# orf19.11670 (ADF-H domain-containing protein) in Candida albicans

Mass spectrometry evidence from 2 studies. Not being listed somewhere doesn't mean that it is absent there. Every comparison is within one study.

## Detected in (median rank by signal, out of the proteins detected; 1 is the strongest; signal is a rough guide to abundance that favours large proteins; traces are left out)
- cultured cells — no. 740 of 3300 (1 study)
- bone marrow-derived macrophages (Mus musculus with Candida albicans) — no. 6400 of 9300 (1 study)

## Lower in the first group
- Spider medium vs YNB minimal medium [Candida albicans SC5314 cells]: 1.8× (n=4)